Tubb4a (Tubulin beta chain), Rattus norvegicus

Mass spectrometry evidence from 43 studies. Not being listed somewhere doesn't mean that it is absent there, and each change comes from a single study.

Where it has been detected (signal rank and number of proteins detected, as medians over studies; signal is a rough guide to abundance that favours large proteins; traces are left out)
oligodendrocyte precursor cells — no. 1 of 3400 (1 study)
spinal cord — no. 16 of 6700 (2 studies)
spinal dorsal horn — no. 28 of 1700 (1 study)
cerebellum molecular layer — no. 66 of 5100 (1 study)
cerebellar white matter — no. 80 of 4900 (1 study)
neocortex — no. 71 of 3300 (1 study)
brain — no. 95 of 3300 (3 studies, 56 to 130)
trigeminal ganglion — no. 120 of 4800 (1 study)
bone marrow mesenchymal stromal cells — no. 150 of 7300 (1 study)
medial amygdala — no. 190 of 4500 (1 study)
hippocampus — no. 210 of 4600 (8 studies, middle half 170 to 440)
nucleus accumbens — no. 290 of 5900 (2 studies, 110 to 480)
frontal cortex — no. 340 of 5800 (2 studies, 32 to 650)
visual cortex — no. 200 of 1900 (1 study)
PC12 cells — no. 330 of 3700 (2 studies, 98 to 560)
cortical neurons — no. 320 of 3300 (2 studies, 310 to 330)
medial prefrontal cortex — no. 500 of 4500 (1 study)
neurointermediate lobe of pituitary — no. 700 of 7400 (2 studies, 520 to 880)
INS-1E cells — no. 720 of 6300 (2 studies, 5 to 1400)
retina — no. 220 of 350 (1 study)
INS-1 cells — no. 860 of 5000 (1 study)
cultured neuronal cells — no. 1000 of 6300 (1 study)
spermatocytes — no. 940 of 4300 (1 study)
testis — no. 1300 of 4400 (2 studies, 810 to 1700)
spermatids — no. 1200 of 4200 (1 study)
heart primordium — no. 2300 of 7200 (1 study)
Sertoli cells — no. 2400 of 4400 (1 study)
lung — no. 4400 of 7600 (2 studies, 3100 to 5700)

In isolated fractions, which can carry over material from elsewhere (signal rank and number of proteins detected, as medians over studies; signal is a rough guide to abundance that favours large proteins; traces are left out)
INS-1E cells, cytoplasm — no. 9 of 6800 (1 study)
INS-1E cells, nucleus — no. 11 of 9300 (1 study)
striatum, membranes — no. 6 of 2400 (1 study)
INS-1E cells, membranes — no. 28 of 9300 (1 study)
liver, microsomes — no. 220 of 5400 (1 study)
hippocampus, synaptoneurosomes — no. 440 of 3800 (1 study)
brain, synaptic vesicles — no. 400 of 2300 (2 studies, 260 to 540)
frontal cortex, synaptosomes — no. 790 of 6700 (1 study)

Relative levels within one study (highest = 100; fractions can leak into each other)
testis 100, skeletal muscle 43, lung 36
fractions of INS-1E cells: cytoplasm 100, nucleus 49, whole 37, membranes 11

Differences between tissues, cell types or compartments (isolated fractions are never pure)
synaptic vesicle fraction vs synaptosome fraction [Rattus norvegicus brain]: 6.3× lower (n=3)
brain vs liver [Rattus norvegicus]: 12× higher (n=3)
cytoplasm vs total lysate [Rattus norvegicus INS-1E cells]: 1.9× higher (n=3)
membrane fraction vs total lysate [Rattus norvegicus INS-1E cells]: 4.1× lower (n=3)
kidney vs liver [Rattus norvegicus]: 1.9× higher (n=3)
testis vs liver [Rattus norvegicus]: 2.2× higher (n=3)